**Metabolite changes in P. falciparum-infected red blood cells after 6 h of artefenomel (OZ439)**

Red blood cells carrying ring-stage P. falciparum 3D7 were incubated with 1 µM OZ439 (artefenomel) or DMSO for 6 hours, then extracted for polar metabolites. Artefenomel is a long-acting synthetic ozonide peroxide antimalarial, thought to be activated by haem iron released from digested haemoglobin.

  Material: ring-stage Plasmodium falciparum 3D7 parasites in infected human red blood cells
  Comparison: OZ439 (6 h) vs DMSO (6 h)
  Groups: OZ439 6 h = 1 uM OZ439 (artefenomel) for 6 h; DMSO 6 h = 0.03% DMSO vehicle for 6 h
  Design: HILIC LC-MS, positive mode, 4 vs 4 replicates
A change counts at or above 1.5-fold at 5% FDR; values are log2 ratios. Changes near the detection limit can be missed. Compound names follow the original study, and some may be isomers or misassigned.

Of 369 compounds compared, none was higher and 2 lower in “OZ439 6 h” than in “DMSO 6 h”.

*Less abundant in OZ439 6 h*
Name,Log2 fold change,Replicates agreeing
Ala-Pro,-2.0,4/4
Asn-Leu-Pro-Pro,-1.8,4/4

Two proline-containing peptides, Ala-Pro and Asn-Leu-Pro-Pro, decrease, consistent with reduced haemoglobin catabolism by the parasite. Uninfected red blood cells contain even less of these peptides, as expected if they arise from parasite digestion of haemoglobin.